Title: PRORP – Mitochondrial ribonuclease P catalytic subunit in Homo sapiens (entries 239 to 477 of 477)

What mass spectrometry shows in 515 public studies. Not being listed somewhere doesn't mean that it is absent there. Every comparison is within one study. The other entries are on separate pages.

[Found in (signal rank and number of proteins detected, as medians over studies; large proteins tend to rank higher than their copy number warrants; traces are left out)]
- U2OS cells; #4100 of 7400 (9 studies, middle half 2100 to 4200)
- placenta barrier model; #4000 of 7000 (1 study)
- HFFF2 cells (Homo sapiens with Human betaherpesvirus 5); #4000 of 6800 (1 study)
- LP-1 cells; #4300 of 8100 (1 study)
- HCT-15 cells; #3500 of 5400 (1 study)
- kidney; #3500 of 5200 (2 studies, 2500 to 4400)
- cardiac organoids; #3900 of 6600 (1 study)
- HUVEC-CS cells; #3700 of 5900 (1 study)
- KG-1 cells; #3800 of 6000 (1 study)
- prostate cancer organoids; #4100 of 7100 (1 study)
- hepatocytes; #3600 of 5200 (1 study)
- HL-60 cells; #3700 of 5800 (2 studies, 3400 to 4000)
- H441 cells; #4300 of 7700 (2 studies, 4300 to 4400)
- Ewing sarcoma xenograft tumors (Homo sapiens with Mus musculus); #3700 of 5600 (1 study)
- TT cells; #4500 of 8100 (1 study)
- peripheral blood leukemia cells; #3800 of 5800 (1 study)
- SW620 cells; #4100 of 6800 (3 studies, 3600 to 4300)
- SK-MEL-28 cells; #5200 of 11000 (1 study)
- adrenal gland; #4100 of 6900 (2 studies, 3400 to 4900)
- T cells; #3700 of 5400 (1 study)
- SCaBER cells; #3700 of 5400 (1 study)
- Hs 578T cells; #3800 of 5800 (1 study)
- Ewing sarcoma cells; #4300 of 7300 (1 study)
- ARPE-19 cells; #4600 of 8300 (1 study)
- HEK293 cells; #4300 of 7200 (21 studies, middle half 3800 to 4900)
- OCI-AML2 cells; #4000 of 6100 (1 study)
- cancer cell lines; #4200 of 6900 (2 studies, 4000 to 4500)
- Kasumi-1 cells; #3900 of 5900 (1 study)
- ME-1 cells; #3900 of 5800 (1 study)
- brain endothelial cells; #4700 of 8500 (1 study)
- BLM cells; #4500 of 7700 (1 study)
- cultured adipocytes; #4000 of 6000 (1 study)
- foreskin fibroblasts; #4400 of 7200 (1 study)
- pancreatic tumor; #4500 of 7600 (1 study)
- MEG-01 cells; #4400 of 7400 (1 study)
- QBI-293 cells; #4300 of 7000 (1 study)
- HT-29 cells; #4700 of 8300 (4 studies, 3600 to 5200)
- DKFZ-BT40 cells; #3900 of 5600 (1 study)
- HFFF-TERT fibroblasts (Homo sapiens with Vaccinia virus); #3900 of 5800 (1 study)
- HFFF-TERT fibroblasts; #3900 of 5700 (1 study)
- skin fibroblasts; #4200 of 6500 (2 studies, 2500 to 5900)
- fibroblasts (Homo sapiens with human cytomegalovirus); #4200 of 6600 (1 study)
- luminal progenitor cells; #4000 of 5800 (1 study)
- aortic endothelial cells; #4800 of 8600 (1 study)
- MV4-11 cells; #4500 of 7400 (3 studies, 4100 to 4700)
- SW480 cells; #4700 of 8200 (4 studies, 4500 to 5000)
- VL-17A cells; #4100 of 6100 (1 study)
- OECM-1 cells; #4300 of 6700 (1 study)
- SEM cells; #4700 of 8100 (1 study)
- K029A cells; #4300 of 6600 (1 study)
- kidney cortex; #4200 of 6200 (1 study)
- OCI-AML5 cells; #4100 of 5900 (1 study)
- colon organoids; #4600 of 7500 (1 study)
- ML-2 cells; #4100 of 5800 (1 study)
- glioblastoma cells; #5000 of 8700 (2 studies, 3500 to 6400)
- HPAC cells; #4200 of 6100 (1 study)
- 22Rv1 cells; #4500 of 7000 (2 studies, 4400 to 4600)
- cortical organoids; #4200 of 6100 (1 study)
- jejunal enteroids; #4400 of 6700 (1 study)
- VCaP cells; #4500 of 7100 (1 study)
- blood outgrowth endothelial cells; #4900 of 8300 (1 study)
- intestinal organoid monolayers (Homo sapiens with microbial community); #4300 of 6300 (1 study)
- skin tumor; #4400 of 6500 (1 study)
- leukemic stem/progenitor cells; #4800 of 7800 (1 study)
- enteroids; #4300 of 6300 (1 study)
- skin organoid epidermis; #4600 of 7100 (1 study)
- AC16 cells; #4400 of 6500 (2 studies)
- mobilized peripheral blood CD34+ cells; #5100 of 8300 (1 study)
- lung endothelial cells; #5100 of 8500 (1 study)
- kidney endothelial cells; #5100 of 8500 (1 study)
- HMy2.C1R cells; #4900 of 7700 (1 study)
- cardiac endothelial cells; #5200 of 8400 (1 study)
- colorectal tumor; #5100 of 8000 (2 studies, 3400 to 6700)
- lentoid bodies; #5300 of 8700 (1 study)
- CD34+ hematopoietic stem/progenitor cells; #4700 of 7000 (1 study)
- ovarian tumor; #5400 of 8900 (1 study)
- HEK293 Flp-In cells; #5200 of 8400 (1 study)
- organotypic epidermis; #4700 of 6700 (1 study)
- Ishikawa cells; #4700 of 6800 (1 study)
- LPS141 cells; #5200 of 8200 (1 study)
- metastatic pancreatic ductal adenocarcinoma tumor; #4900 of 7000 (1 study)
- liver endothelial cells; #5400 of 8400 (1 study)
- Flp-In T-REx 293 cells; #5400 of 8300 (1 study)
- OPM-2 cells; #5600 of 8100 (1 study)
- head and neck squamous cell carcinoma tumor; #6300 of 9200 (1 study)

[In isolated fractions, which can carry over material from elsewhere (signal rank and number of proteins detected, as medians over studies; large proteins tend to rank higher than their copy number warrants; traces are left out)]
- SH-SY5Y cells, mitochondria; #320 of 3000 (1 study)
- U2OS cells, mitochondria; #480 of 2100 (1 study)
- SHEP21N cells, membranes; #720 of 3200 (1 study)
- HEK293 cells, mitochondria; #660 of 2700 (3 studies, 340 to 1700)
- HEK293 cells, polysome fractions 9-10; #750 of 2900 (1 study)
- HAP1 cells, mitochondria; #730 of 2700 (1 study)
- HEK293T cells, mitochondria; #790 of 2700 (2 studies, 770 to 820)
- HEK293 cells, nucleoplasm; #1100 of 4000 (1 study)
- HCT116 cells, nucleus; #1300 of 4700 (1 study)

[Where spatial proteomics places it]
- mitochondrion; U2OS cells, Flp-In 293 cells, MRC-5 cells, fibroblasts, liver, HEK293 cells, SGBS adipocytes, THP-1 cells, iNeurons, CFBE41o- cells, A549 cells

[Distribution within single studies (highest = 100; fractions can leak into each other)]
- biliary tract cancer cell lines 100, upper aerodigestive tract cancer cell lines 62, pleura cancer cell lines 49, thyroid cancer cells 44, down to haematopoietic and lymphoid cancer cell lines 23
- MDA-MB-453 cells 100, HCC2157 cells 74, HCC1937 cells 63, SUM185PE cells 62, down to HCC1599 cells 53
- induced pluripotent stem cells 100, embryoid bodies 59, foreskin fibroblasts 38
- RKO cells 100, induced pluripotent stem cells 89, HT-29 cells 30
- embryonic stem cells 100, embryoid bodies 66, foreskin fibroblasts 55
- MN-60 cells 100, COG-LL-356h cells 87, 697 cells 80, CCRF-SB cells 78, down to COG-LL-394h cells 20
- SU.86.86 cells 100, KYSE-270 cells 65, COR-L24 cells 48, TT cells 28
- adipocytes 100, white adipose tissue 43, stromal vascular fraction 30
- HepG2 cells 100, PLC/PRF/5 cells 47, Hep3B cells 46, PH5CH hepatocytes 37, down to SNU-387 cells 5
- MCF7 cells 100, NCI-H2030 cells 82, SK-MEL-2 cells 65, NCI-H1975 cells 62, down to LPS141 cells 30
- AsPC-1 cells 100, PANC-1 cells 86, MIA PaCa-2 cells 80, HPAC cells 42, down to SW1990 cells 21
- HepG2 cells 100, PLC/PRF/5 cells 47, Hep3B cells 46, PH5CH cells 37, down to SNU-387 cells 5
- astrocytes 100, GIN8 cells 60, GIN28 cells 42, GIN31 cells 42
- fractions of neural stem cells: nucleus 100, whole 46, cytosol 31
- T47D cells mitochondria 100, MCF-12F cells mitochondria 51, MDA-MB-231 cells mitochondria 11
- fractions of HEK293T cells: whole 100, SEC61b-positive ER membrane vesicles 28, microsomes 22
- fractions of MDA-MB-231 cells: motile vesicles 100, blebbisomes 40, large extracellular vesicles 34, small extracellular vesicles 4

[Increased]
- auranofin vs untreated control [human A375 melanoma cells]: 3x (n=3)
- term vs second trimester gestation [extracellular vesicles isolated from human amniotic fluid]: 2.4x (n=6)
- EBV infection (2 days) vs uninfected [primary B cells isolated from human peripheral blood and cultured]: 2x (n=3)
- EBV infection (4 days) vs uninfected [primary B cells isolated from human peripheral blood and cultured]: 3.4x (n=3)
- EBV infection (7 days) vs uninfected [primary B cells isolated from human peripheral blood and cultured]: 3x (n=3)
- EBV infection (14 days) vs uninfected [primary B cells isolated from human peripheral blood and cultured]: 2.9x (n=3)
- EBV infection (28 days) vs uninfected [primary B cells isolated from human peripheral blood and cultured]: 2.6x (n=3)
- triple-negative breast tumor vs matched adjacent non-tumor tissue [surgically resected breast tissue from patients with triple-negative breast cancer]: 2.1x (n=9)
- invasive carcinoma vs FOXJ1-negative epithelium [laser-microdissected epithelial cells from human fallopian tube lesions and high-grade serous carcinoma]: 1.6x (n=6)
- HCMV infection (72 h) vs mock, in wild-type cells [human HFF-1 foreskin fibroblasts]: 1.6x (n=4)
- chronic BRAF-inhibitor resistant vs parental, both DMSO-treated [human K029A melanoma cells]: 1.3x (n=3)
- hepatocellular carcinoma tumor vs adjacent non-tumor tissue [liver tissue from patients with hepatocellular carcinoma]: 1.6x (n=124)
- IGF1 supplementation vs none, day 3 of differentiation [primary human myotubes differentiated in culture from skeletal muscle myoblasts in serum-free medium]: 1.9x (n=4)
- IGF1 supplementation vs none, day 5 of differentiation [primary human myotubes differentiated in culture from skeletal muscle myoblasts in serum-free medium]: 1.5x (n=4)
- 48 h after enzymatic dissociation vs undissociated monolayer [human induced pluripotent stem cell-derived retinal pigment epithelium monolayers]: 1.4x (n=3)
- retinoic acid in 10% FBS for 6 days vs undifferentiated [human SH-SY5Y neuroblastoma cells]: 2.9x (n=3)
- retinoic acid then retinoic acid plus TPA in 10% FBS for 6 days vs undifferentiated [human SH-SY5Y neuroblastoma cells]: 2.4x (n=3)
- retinoic acid in 3% FBS for 6 days vs undifferentiated [human SH-SY5Y neuroblastoma cells]: 1.8x (n=3)
- retinoic acid then retinoic acid plus TPA in 3% FBS for 6 days vs undifferentiated [human SH-SY5Y neuroblastoma cells]: 2x (n=3)
- long-term endurance training vs untrained, in men [vastus lateralis skeletal muscle of adult men]: 1.3x (n=9)
- SW620 vs SW480 cells [human SW620 colorectal adenocarcinoma cells vs human SW480 colorectal adenocarcinoma cells]: 1.3x (n=3)

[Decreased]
- 22Rv1 prostate cancer cells vs benign RWPE-1 cells, both in MEM [human 22Rv1 prostate cancer cells vs human RWPE-1 benign prostate epithelial cells]: 1.8x (n=3)
- CR-1-31-B (10 nM, 36 h) vs DMSO [human A375 melanoma cells]: 2.7x (n=4)
- CR-1-31-B (10 nM, 36 h) vs DMSO [BRAF-inhibitor-resistant human A375R melanoma cells selected with PLX4032]: 2.5x (n=4)
- PR8 wild-type influenza A virus infection vs mock [human A549 cells]: 1.7x (n=6)
- PR8 virus with NS1 F103/M106 infection vs mock [human A549 cells]: 1.7x (n=6)
- interferon alpha (500 U/mL, 16 h) vs untreated, in eGFP-expressing cells [human A549 cells with doxycycline-induced expression of a V5-tagged protein]: 1.9x (n=3)
- LPS (24 h) vs untreated [differentiated polarized monolayers of human ARPE-19 cells]: 1.3x (n=3)
- IMT1 (48 h) vs untreated [cultured human cancer cells]: 1.3x (n=5)
- hESC-macrophage engraftment vs no macrophages, day 3 [engineered cardiac microtissues from human embryonic stem cell-derived cardiomyocytes and fibroblasts]: 2x (n=7)
- day 25 vs day 0 of differentiation [human cerebral organoids derived from stem cells]: 1.8x (n=4)
- day 43 vs day 0 of differentiation [human cerebral organoids derived from stem cells]: 1.8x (n=4)
- day 70 vs day 0 of differentiation [human cerebral organoids derived from stem cells]: 2.1x (n=4)
- day 120 vs day 0 of differentiation [human cerebral organoids derived from stem cells]: 2.1x (n=4)
- cortical organoids (IDMA medium) vs undifferentiated iPSCs [10-week cortical organoids differentiated from human induced pluripotent stem cells vs human induced pluripotent stem cells (UCLiOO017-A-1 line)]: 3.2x (n=3)
- FBL knockdown vs scrambled control, 96 h [cultured human cells]: 1.5x (n=3)
- cysteine vs untreated [human cultured cells]: 1.8x (n=3)
- GC7 vs untreated [human DU145 prostate cancer cells]: 7.8x (n=3)
- embryoid bodies vs iPSCs [embryoid bodies differentiated from human hi12 iPSCs vs human hi12 induced pluripotent stem cells]: 1.7x (n=3)
- embryoid body differentiation vs undifferentiated stem cells [embryoid bodies differentiated from human H9 embryonic stem cells vs human H9 embryonic stem cells]: 1.5x (n=3)
- embryoid body differentiation vs undifferentiated stem cells [embryoid bodies differentiated from human HS980 embryonic stem cells vs human HS980 embryonic stem cells]: 1.4x (n=3)
- polychromatophilic stage vs late basophilic stage [FACS-sorted erythroid cells from in vitro differentiation of human CD34+ hematopoietic stem and progenitor cells]: 1.7x (n=4)
- orthochromatic stage vs polychromatophilic stage [FACS-sorted erythroid cells from in vitro differentiation of human CD34+ hematopoietic stem and progenitor cells]: 2.1x (n=4)
- HSV-1 infection 36 h vs 0 h [human gingival fibroblasts cultured in vitro]: 1.8x (n=3)
- HSV-1 infection 48 h vs 0 h [human gingival fibroblasts cultured in vitro]: 1.7x (n=3)
- COX6B1 knockout vs wild type [human HEK293 cells]: 2.6x (n=3)
- ATP5F1B knockout vs wild type [human HEK293 cells]: 2.5x (n=3)
- hypoxia (1% O2, 1 week) vs normoxia (21% O2) [human HEK293 wild-type cells]: 1.9x (n=3)
- doxycycline-induced SPG7 E409Q vs uninduced (DMSO) [human HEK cells with inducible His-tagged SPG7]: 2.6x (n=5)
- ATPAF1, ATPAF2 and FMC1 triple knockout vs wild type [mitoplasts from human HEK293 cells]: 1.6x (n=2)
- chronic heat stress 39 °C for 1 day vs 37 °C, wild type [human HEK293T cells]: 2.1x (n=3)
- chronic heat stress 39 °C for 1 day vs 37 °C, Hsp90α knockout [human HEK293T cells]: 2.4x (n=3)
- chronic heat stress 39 °C for 4 days vs 37 °C, Hsp90α knockout [human HEK293T cells]: 2.3x (n=3)
- chronic heat stress 39 °C for 1 day vs 37 °C, Hsp90β knockout [human HEK293T cells]: 2.1x (n=3)
- chronic heat stress 39 °C for 4 days vs 37 °C, Hsp90β knockout [human HEK293T cells]: 2.1x (n=3)
- elesclomol with CuCl2 vs vehicle (DMSO) [human HT-1080 fibrosarcoma cells]: 2.5x (n=3)
- Inflachromene (5 days) vs untreated [proliferative early-passage human IMR90 lung fibroblasts]: 1.5x (n=3)
- induced hepatocytes vs iPSCs, both control [induced hepatocytes differentiated from human iPSCs in culture vs human induced pluripotent stem cells]: 1.7x (n=5)
- day 1 vs day 0 of neuronal differentiation [H9 human embryonic stem cells differentiating into induced neurons by NGN2 induction]: 1.6x (n=2)
- day 2 vs day 0 of neuronal differentiation [H9 human embryonic stem cells differentiating into induced neurons by NGN2 induction]: 2x (n=2)
- day 4 vs day 0 of neuronal differentiation [H9 human embryonic stem cells differentiating into induced neurons by NGN2 induction]: 2.5x (n=2)
- day 6 vs day 0 of neuronal differentiation [H9 human embryonic stem cells differentiating into induced neurons by NGN2 induction]: 3.2x (n=2); this study has 3 more such comparisons
- 9 days of differentiation vs undifferentiated iPSCs [human iPSC-derived NGN2-induced glial-free excitatory neurons (igNeurons) differentiated from iPSCs]: 3x (n=3)
- day 40 neurons vs undifferentiated iPSCs [human iPSC-derived NGN2-induced glial-free excitatory neurons (igNeurons) differentiated from iPSCs]: 2.1x (n=3)
- day 7 of neuronal induction vs undifferentiated iPSCs [human iPSC-derived cells carrying doxycycline-inducible NGN2, cultured feeder-free]: 3.4x (n=3)
- day 14 of neuronal induction vs undifferentiated iPSCs [human iPSC-derived cells carrying doxycycline-inducible NGN2, cultured feeder-free]: 3.4x (n=3)
- iPSC 201B7 vs parental dermal fibroblasts [human induced pluripotent stem cells 201B7 vs human dermal fibroblasts HDF1388 in culture]: 2x (n=3)
- iPSC-derived endothelial cells (day 21) vs undifferentiated iPSCs [human iPSC-derived endothelial cells vs human induced pluripotent stem cells]: 2.1x (n=3)
- LPS (24 h) vs unstimulated [human iPSC-derived macrophages (KOLF2 line) differentiated in culture]: 1.6x (n=3)
- day 3 of neuronal differentiation vs undifferentiated iPSCs [human KOLF2.1J iPSCs differentiated into neurons in culture]: 1.9x (n=5)
- day 7 of neuronal differentiation vs undifferentiated iPSCs [human KOLF2.1J iPSCs differentiated into neurons in culture]: 3x (n=5)
- day 10 of neuronal differentiation vs undifferentiated iPSCs [human KOLF2.1J iPSCs differentiated into neurons in culture]: 3.6x (n=5)
- day 14 of neuronal differentiation vs undifferentiated iPSCs [human KOLF2.1J iPSCs differentiated into neurons in culture]: 4.5x (n=5); this study has 2 more such comparisons
- day 3 vs day 0 of doxycycline-induced NGN3 differentiation [human NGN3-inducible iPSC-derived neurons (NGN3m line) differentiated in culture]: 1.7x (n=3)
- HSV-1 (MOI 0.1, 5 days) vs mock infection [human iPSC-derived (KOLF2.1J) neurons differentiated for 21 days]: 1.9x (n=3)
- day 4 of differentiation vs day 0 iPSCs [human Ff-I01 iPSCs differentiated into hepatocyte-like cells in 2D culture]: 1.4x (n=2)
- apical-out suspension culture vs Matrigel culture, both in differentiation medium for 6 days [human jejunal enteroids derived from adult stem cells]: 2.4x (n=4)
- heat shock (0 h recovery) vs mock shock [NP-40-soluble proteins of human K562 cells]: 1.8x (n=3)
- heat shock (1 h recovery) vs mock shock [NP-40-soluble proteins of human K562 cells]: 1.4x (n=3)
- heat shock (2 h recovery) vs mock shock [NP-40-soluble proteins of human K562 cells]: 2.1x (n=3)
- heat shock (3 h recovery) vs mock shock [NP-40-soluble proteins of human K562 cells]: 2.2x (n=3)
- differentiation day 1 (24 h) vs proliferating myoblasts (day -1) [immortalized human KM155C25 skeletal muscle satellite cells]: 1.4x (n=3)
- day 15 of differentiation vs day 0, wild type [human LUHMES cells differentiated towards neurons in culture]: 2.3x (n=3)
- TGF-β1 (10 days) vs untreated [human MCF10A cells]: 1.3x (n=2)
- FGF2 (24 h) vs control [human MCF-7 breast cancer cells]: 1.8x (n=3)
- FGF4 (24 h) vs control [human MCF-7 breast cancer cells]: 1.9x (n=3)
- STARD7 shRNA knockdown vs control shRNA [human MCF7 breast cancer cells]: 1.7x (n=3)
- M1 polarization (LPS + IFN-gamma) vs M2 polarization (IL-4 + IL-13) [in vitro polarized macrophages derived from blood monocytes of healthy donors]: quantified only in M2 macrophages (n=3)
- MEK inhibitor (72 h) vs DMSO [human high-grade serous ovarian cancer cells]: quantified only in DMSO (n=3)
- 5 uM brequinar (7 days) vs DMSO [human PaTu-8902 pancreatic cancer cells]: 2.3x (n=3)
- diclofenac (6 h) vs untreated [primary human hepatocytes in culture]: 2.3x (n=3)
- interleukin-6 plus diclofenac vs interleukin-6 alone (6 h) [primary human hepatocytes in culture]: 1.9x (n=3)
- CTCF degradation by IAA (24 h) vs untreated [human SEM B-cell acute lymphoblastic leukemia cells carrying an auxin-inducible degron on CTCF]: 1.5x (n=3)
- CTCF degradation by IAA (48 h) vs untreated [human SEM B-cell acute lymphoblastic leukemia cells carrying an auxin-inducible degron on CTCF]: 1.6x (n=3)
- 10 µM TBBPA vs DMSO (4 days) [in vitro differentiated human SGBS adipocytes]: 2x (n=4)
- 10 µM TBBPA vs DMSO (8 days) [in vitro differentiated human SGBS adipocytes]: 3.9x (n=4)
- 10 µM TCBPA vs DMSO (8 days) [in vitro differentiated human SGBS adipocytes]: 1.7x (n=4)
- 8 days vs 0 min of differentiation [human pluripotent stem cells differentiating into cerebral organoids]: 1.3x (n=4)
- MZ1-resistant vs parental [human SUM159 breast cancer cells]: 2.1x (n=4)
- DON vs untreated [human U1 promonocytic cells latently infected with HIV-1]: 1.6x (n=3)
- DON plus prostratin vs untreated [human U1 promonocytic cells latently infected with HIV-1]: 1.6x (n=3)
- EL133 vs DMSO [human U2OS cells]: 2.4x (n=4)
- EL133 vs Bardoxolone [human U2OS cells]: 2.2x (n=4)
- DON vs untreated [human U937 promonocytic cells]: 1.4x (n=3)
- DON plus prostratin vs untreated [human U937 promonocytic cells]: 1.4x (n=3)
- reconditioning with whole blood vs decellularized [tissue-engineered human veins]: 1.7x (n=15)
- TA shRNA knockdown vs no knockdown, both with doxycycline for 9 days [human WaGa Merkel cell carcinoma cells]: 1.6x (n=3)

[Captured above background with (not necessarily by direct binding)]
- 3xFLAG-AMBRA1 pull-down vs 3xFLAG alone [anti-FLAG pull-downs from human BT-12 atypical teratoid rhabdoid tumor cells]: 3.8x (n=5)
- 3xFLAG-AMBRA1 pull-down vs 3xFLAG alone [anti-FLAG pull-downs from human BT-16 atypical teratoid rhabdoid tumor cells]: 2x (n=5)
- RAF1-TurboID vs GFP-TurboID, both amino acid starved for 30 min [streptavidin pull-downs of biotinylated proteins from human cells with doxycycline-inducible TurboID fusions]: 2.2x (n=3)
- TOM20-miniTurbo BioID vs CPT1A-miniTurbo BioID control [streptavidin pull-downs of biotinylated proteins from human HCT116 cells expressing endogenous miniTurbo fusions]: 11x (n=2)
- APEX2-ULK1 vs APEX2 alone, both with FIP200 siRNA [APEX2 proximity-labelling streptavidin pull-downs from human HEK293 Flp-In T-REx cells]: 2.4x (n=3)
- anti-SSBP1 antibody vs control IgG [antibody-guided proximity-labeling pull-downs from human HEK293T cells]: 6.8x (n=3)
- HSP27 immunoprecipitation vs beads-only control [anti-HSP27 immunoprecipitations from human PC-3 prostate cancer cells]: 2.4x (n=3)

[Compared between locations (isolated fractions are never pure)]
- primary adipocytes vs stromal vascular fraction [Homo sapiens]: 2.8x higher (n=7)
- membrane/organelle fraction vs cytosol, resting cells [Homo sapiens CD4+ T cells]: 2.5x higher (n=3)
- fibroblasts vs iPSCs [Homo sapiens]: 2.6x lower (n=3)
- foreskin fibroblasts vs H9 embryonic stem cells [Homo sapiens]: 1.8x lower (n=3)
- foreskin fibroblasts vs HS980 embryonic stem cells [Homo sapiens]: 1.5x lower (n=3)
- microsomes vs cell lysate [human HEK293T cells expressing cleavable epitope-tagged SEC61b]: 4.5x lower (n=3)
- HepG2 cells vs PH5CH hepatocytes [Homo sapiens]: 2.6x higher (n=3)
- HT-29 cells vs iPSCs [Homo sapiens]: 2.8x lower (n=3)
- HUVECs vs iPSCs [Homo sapiens]: 1.8x lower (n=3)
- hiPS cells vs HEK293 cells, both carrying inducible KRAB-dCas9 [Homo sapiens]: 2.7x higher (n=3)
- MoVes vs small EVs [extracellular vesicles from human MDA-MB-231 breast cancer cells]: 23x higher (n=3)
- nucleus vs whole cell input [human neural stem cells]: 2x higher (n=4)
- nucleus vs cytosol [human neural stem cells]: 3.1x higher (n=4)